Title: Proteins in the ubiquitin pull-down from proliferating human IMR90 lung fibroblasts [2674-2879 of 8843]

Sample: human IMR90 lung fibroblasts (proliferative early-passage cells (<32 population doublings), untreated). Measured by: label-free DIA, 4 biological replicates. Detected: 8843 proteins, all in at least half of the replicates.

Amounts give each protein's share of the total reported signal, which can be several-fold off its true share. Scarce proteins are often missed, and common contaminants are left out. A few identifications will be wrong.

- TMEM192, Transmembrane protein 192 | 42 ppm
- CCNA2, Cyclin-A2 | 42 ppm
- VTI1B, Vesicle transport through interaction with t-SNAREs homolog 1B | 42 ppm
- ACADM, Medium-chain specific acyl-CoA dehydrogenase, mitochondrial | 42 ppm
- PHAX, Phosphorylated adapter RNA export protein | 42 ppm
- MRPS18A, Large ribosomal subunit protein mL66 | 42 ppm
- H2AC4/H2AC25, Histone H2A type 1-B/E | 42 ppm
- CBL, E3 ubiquitin-protein ligase CBL | 42 ppm
- PYCR2, Pyrroline-5-carboxylate reductase 2 | 42 ppm
- PDS5A, Sister chromatid cohesion protein PDS5 homolog A | 42 ppm
- GNL2, Nucleolar GTP-binding protein 2 | 42 ppm
- ABCC4, ATP-binding cassette sub-family C member 4 | 42 ppm
- RMC1, Regulator of MON1-CCZ1 complex | 42 ppm
- SLC35F6, Solute carrier family 35 member F6 | 41 ppm
- AGK, Acylglycerol kinase, mitochondrial | 41 ppm
- HSPBP1, Hsp70-binding protein 1 | 41 ppm
- EPN1, Epsin-1 | 41 ppm
- BOD1L1, Biorientation of chromosomes in cell division 1 like 1 | 41 ppm
- GAR1, H/ACA ribonucleoprotein complex subunit 1 | 41 ppm
- TIGD5, Tigger transposable element-derived protein 5 | 41 ppm
- TCF25, Ribosome quality control complex subunit TCF25 | 41 ppm
- HTATSF1, 17S U2 SnRNP complex component HTATSF1 | 41 ppm
- DTD1, D-aminoacyl-tRNA deacylase 1 | 41 ppm
- SERPINE2, Glia-derived nexin | 41 ppm
- TMED5, Transmembrane emp24 domain-containing protein 5 | 41 ppm
- NUDCD3, NudC domain-containing protein 3 | 41 ppm
- NNMT, Nicotinamide N-methyltransferase | 41 ppm
- ZCCHC24, Zinc finger CCHC domain-containing protein 24 | 41 ppm
- PIGT, GPI-anchor transamidase component PIGT | 41 ppm
- CSNK1E, Casein kinase I isoform epsilon | 41 ppm
- DALRD3, DALR anticodon-binding domain-containing protein 3 | 41 ppm
- SEC16A, Protein transport protein Sec16A | 41 ppm
- ZNF638, Zinc finger protein 638 | 41 ppm
- RCOR1, REST corepressor 1 | 41 ppm
- CD276, CD276 antigen | 41 ppm
- VPS41, Vacuolar protein sorting-associated protein 41 homolog | 41 ppm
- EPS15L1, Epidermal growth factor receptor substrate 15-like 1 | 41 ppm
- NR2F6, Nuclear receptor subfamily 2 group F member 6 | 41 ppm
- OXSM, 3-oxoacyl-[acyl-carrier-protein] synthase, mitochondrial | 41 ppm
- PGP, Glycerol-3-phosphate phosphatase | 41 ppm
- CDCA7, Cell division cycle-associated protein 7 | 41 ppm
- NDUFA10, NADH dehydrogenase [ubiquinone] 1 alpha subcomplex subunit 10, mitochondrial | 41 ppm
- TRIOBP, TRIO and F-actin-binding protein | 41 ppm
- LNPK, Endoplasmic reticulum junction formation protein lunapark | 41 ppm
- HYPK, Huntingtin-interacting protein K | 41 ppm
- ATR, Serine/threonine-protein kinase ATR | 41 ppm
- PTPN23, Tyrosine-protein phosphatase non-receptor type 23 | 41 ppm
- PLA2G15, Lysosomal phospholipase A and acyltransferase | 41 ppm
- TP53BP2, Apoptosis-stimulating of p53 protein 2 | 41 ppm
- APAF1, Apoptotic protease-activating factor 1 | 41 ppm
- CLPX, ATP-dependent clpX-like chaperone, mitochondrial | 41 ppm
- SERINC1, Serine incorporator 1 | 41 ppm
- RUNX1, Runt-related transcription factor 1 | 41 ppm
- PRTFDC1, Phosphoribosyltransferase domain-containing protein 1 | 41 ppm
- IST1, IST1 homolog | 41 ppm
- ACSS2, Acetyl-coenzyme A synthetase, cytoplasmic | 41 ppm
- CZIB, CXXC motif containing zinc binding protein | 40 ppm
- ROBO1, Roundabout homolog 1 | 40 ppm
- ITGA7, Integrin alpha-7 | 40 ppm
- EXOSC9, Exosome complex component RRP45 | 40 ppm
- PPP1R14B, Protein phosphatase 1 regulatory subunit 14B | 40 ppm
- IDE, Insulin-degrading enzyme | 40 ppm
- LANCL1, Glutathione S-transferase LANCL1 | 40 ppm
- NFKBIB, NF-kappa-B inhibitor beta | 40 ppm
- CHRM2, Muscarinic acetylcholine receptor M2 | 40 ppm
- IFT25, Intraflagellar transport protein 25 homolog | 40 ppm
- ORMDL2, ORM1-like protein 2 | 40 ppm
- C3orf38, Uncharacterized protein C3orf38 | 40 ppm
- PHLDB1, Pleckstrin homology-like domain family B member 1 | 40 ppm
- MVD, Diphosphomevalonate decarboxylase | 40 ppm
- CMSS1, Protein CMSS1 | 40 ppm
- RALBP1, RalA-binding protein 1 | 40 ppm
- AMPH, Amphiphysin | 40 ppm
- MARCHF5, E3 ubiquitin-protein ligase MARCHF5 | 40 ppm
- MRPS35, Small ribosomal subunit protein mS35 | 40 ppm
- DPY19L1, Dpy-19 like C-mannosyltransferase 1 | 40 ppm
- UBA5, Ubiquitin-like modifier-activating enzyme 5 | 40 ppm
- CACNA2D1, Voltage-dependent calcium channel subunit alpha-2/delta-1 | 40 ppm
- MCMBP, Mini-chromosome maintenance complex-binding protein | 40 ppm
- FAT1, Protocadherin Fat 1 | 40 ppm
- DCBLD2, Discoidin, CUB and LCCL domain-containing protein 2 | 40 ppm
- BCAS2, Pre-mRNA-splicing factor SPF27 | 40 ppm
- WIPI2, WD repeat domain phosphoinositide-interacting protein 2 | 40 ppm
- GOLIM4, Golgi integral membrane protein 4 | 40 ppm
- MRE11, Double-strand break repair protein MRE11 | 40 ppm
- ABR, Active breakpoint cluster region-related protein | 40 ppm
- NOL6, Nucleolar protein 6 | 40 ppm
- JPT1, Jupiter microtubule associated homolog 1 | 40 ppm
- TTC38, Tetratricopeptide repeat protein 38 | 40 ppm
- ASF1A, Histone chaperone ASF1A | 40 ppm
- TMEM184C, Transmembrane protein 184C | 40 ppm
- TOR1AIP2, Torsin-1A-interacting protein 2 | 40 ppm
- MRPL49, Large ribosomal subunit protein mL49 | 40 ppm
- ALG1, Chitobiosyldiphosphodolichol beta-mannosyltransferase | 40 ppm
- POLA1, DNA polymerase alpha catalytic subunit | 40 ppm
- CHPF2, Chondroitin sulfate glucuronyltransferase | 40 ppm
- MAD1L1, Mitotic spindle assembly checkpoint protein MAD1 | 40 ppm
- DENND10, DENN domain-containing protein 10 | 40 ppm
- SPEN, Msx2-interacting protein | 40 ppm
- PIP4K2A, Phosphatidylinositol 5-phosphate 4-kinase type-2 alpha | 39 ppm
- GALK1, Galactokinase | 39 ppm
- MRPL11, Large ribosomal subunit protein uL11m | 39 ppm
- PTGR3, Prostaglandin reductase 3 | 39 ppm
- LAMTOR3, Ragulator complex protein LAMTOR3 | 39 ppm
- ZMIZ1, Zinc finger MIZ domain-containing protein 1 | 39 ppm
- ATP6V1D, V-type proton ATPase subunit D | 39 ppm
- SEL1L, Protein sel-1 homolog 1 | 39 ppm
- SORBS3, Vinexin | 39 ppm
- CMTM6, CKLF-like MARVEL transmembrane domain-containing protein 6 | 39 ppm
- TBCK, TBC domain-containing protein kinase-like protein | 39 ppm
- NDUFS4, NADH dehydrogenase [ubiquinone] iron-sulfur protein 4, mitochondrial | 39 ppm
- CASP1, Caspase-1 | 39 ppm
- SHC1, SHC-transforming protein 1 | 39 ppm
- PSMG1, Proteasome assembly chaperone 1 | 39 ppm
- KCT2, Keratinocyte-associated transmembrane protein 2 | 39 ppm
- GPX1, Glutathione peroxidase 1 | 39 ppm
- PPIE, Peptidyl-prolyl cis-trans isomerase E | 39 ppm
- NECTIN2, Nectin-2 | 39 ppm
- NOC2L, Nucleolar complex protein 2 homolog | 39 ppm
- NDUFAF7, Protein arginine methyltransferase NDUFAF7, mitochondrial | 39 ppm
- NCBP2, Nuclear cap-binding protein subunit 2 | 39 ppm
- TMED4, Transmembrane emp24 domain-containing protein 4 | 39 ppm
- POP1, Ribonucleases P/MRP protein subunit POP1 | 39 ppm
- PPP2R5C, Serine/threonine-protein phosphatase 2A 56 kDa regulatory subunit gamma isoform | 39 ppm
- UCKL1, Uridine-cytidine kinase-like 1 | 39 ppm
- TRABD, TraB domain-containing protein | 39 ppm
- MORF4L1, Mortality factor 4-like protein 1 | 39 ppm
- CALCOCO1, Calcium-binding and coiled-coil domain-containing protein 1 | 39 ppm
- RIF1, Telomere-associated protein RIF1 | 39 ppm
- CDC73, Parafibromin | 39 ppm
- HECTD1, E3 ubiquitin-protein ligase HECTD1 | 39 ppm
- AP1S2, AP-1 complex subunit sigma-2 | 39 ppm
- SHROOM3, Protein Shroom3 | 39 ppm
- SARS2, Serine--tRNA ligase, mitochondrial | 39 ppm
- FTSJ3, pre-rRNA 2'-O-ribose RNA methyltransferase FTSJ3 | 39 ppm
- MRPS27, Small ribosomal subunit protein mS27 | 39 ppm
- NCOR2, Nuclear receptor corepressor 2 | 39 ppm
- ARPIN, Arpin | 39 ppm
- MKRN2, E3 ubiquitin-protein ligase makorin-2 | 39 ppm
- PARG, Poly(ADP-ribose) glycohydrolase | 39 ppm
- RELT, Tumor necrosis factor receptor superfamily member 19L | 39 ppm
- CYB5A, Cytochrome b5 | 39 ppm
- RPIA, Ribose-5-phosphate isomerase | 39 ppm
- VPS28, Vacuolar protein sorting-associated protein 28 homolog | 39 ppm
- TTC1, Tetratricopeptide repeat protein 1 | 39 ppm
- GLTP, Glycolipid transfer protein | 39 ppm
- ASCC1, Activating signal cointegrator 1 complex subunit 1 | 39 ppm
- DERA, Deoxyribose-phosphate aldolase | 39 ppm
- NDUFB3, NADH dehydrogenase [ubiquinone] 1 beta subcomplex subunit 3 | 38 ppm
- MIX23, Protein MIX23 | 38 ppm
- AKAP8L, A-kinase anchor protein 8-like | 38 ppm
- SEC23IP, SEC23-interacting protein | 38 ppm
- AVEN, Cell death regulator Aven | 38 ppm
- TACO1, Translational activator of cytochrome c oxidase 1 | 38 ppm
- PURB, Transcriptional regulator protein Pur-beta | 38 ppm
- PRRX1, Paired mesoderm homeobox protein 1 | 38 ppm
- LDLRAP1, Low density lipoprotein receptor adapter protein 1 | 38 ppm
- SMARCB1, SWI/SNF-related matrix-associated actin-dependent regulator of chromatin subfamily B member 1 | 38 ppm
- MOB4, MOB-like protein phocein | 38 ppm
- MAPK8, Mitogen-activated protein kinase 8 | 38 ppm
- G6PC3, Glucose-6-phosphatase 3 | 38 ppm
- PTRH2, Peptidyl-tRNA hydrolase 2, mitochondrial | 38 ppm
- CLNS1A, Methylosome subunit pICln | 38 ppm
- VMA12, Vacuolar ATPase assembly protein VMA12 | 38 ppm
- MRPL13, Large ribosomal subunit protein uL13m | 38 ppm
- TRAM2, Translocating chain-associated membrane protein 2 | 38 ppm
- NSA2, Ribosome biogenesis protein NSA2 homolog | 38 ppm
- PIGS, GPI-anchor transamidase component PIGS | 38 ppm
- NDUFA12, NADH dehydrogenase [ubiquinone] 1 alpha subcomplex subunit 12 | 38 ppm
- SCYL1, N-terminal kinase-like protein | 38 ppm
- MRPL9, Large ribosomal subunit protein bL9m | 38 ppm
- TTC5, Tetratricopeptide repeat protein 5 | 38 ppm
- SRSF11, Serine/arginine-rich splicing factor 11 | 38 ppm
- RBFOX2, RNA binding protein fox-1 homolog 2 | 38 ppm
- CIT, Citron Rho-interacting kinase | 38 ppm
- TUFT1, Tuftelin | 38 ppm
- ANO6, Anoctamin-6 | 38 ppm
- MRPL39, Large ribosomal subunit protein mL39 | 38 ppm
- CCAR1, Cell division cycle and apoptosis regulator protein 1 | 38 ppm
- PEX3, Peroxisomal biogenesis factor 3 | 38 ppm
- RELA, Transcription factor p65 | 38 ppm
- PRPSAP2, Phosphoribosyl pyrophosphate synthase-associated protein 2 | 38 ppm
- PAK4, Serine/threonine-protein kinase PAK 4 | 38 ppm
- COMMD7, COMM domain-containing protein 7 | 38 ppm
- ZFYVE16, Zinc finger FYVE domain-containing protein 16 | 38 ppm
- RABEP2, Rab GTPase-binding effector protein 2 | 38 ppm
- CDK4, Cyclin-dependent kinase 4 | 38 ppm
- ATL2, Atlastin-2 | 38 ppm
- EVA1B, Protein eva-1 homolog B | 38 ppm
- MRPS25, Small ribosomal subunit protein mS25 | 38 ppm
- TRIR, Telomerase RNA component interacting RNase | 38 ppm
- LIMD1, LIM domain-containing protein 1 | 38 ppm
- CHTF18, Chromosome transmission fidelity protein 18 homolog | 38 ppm
- MRPL48, Large ribosomal subunit protein mL48 | 38 ppm
- KIAA0232, Uncharacterized protein KIAA0232 | 38 ppm
- NUP62, Nuclear pore glycoprotein p62 | 38 ppm
- GCLC, Glutamate--cysteine ligase catalytic subunit | 38 ppm
- KIFBP, KIF-binding protein | 38 ppm
- WFS1, Wolframin | 38 ppm
- DNPH1, 5-hydroxymethyl-dUMP N-hydrolase | 38 ppm
- NOP10, H/ACA ribonucleoprotein complex subunit 3 | 38 ppm
- LSM12, Protein LSM12 | 38 ppm
- CPSF3, Cleavage and polyadenylation specificity factor subunit 3 | 38 ppm
- CLN3, Battenin | 37 ppm
- NCAPH, Condensin complex subunit 2 | 37 ppm
- GAMT, Guanidinoacetate N-methyltransferase | 37 ppm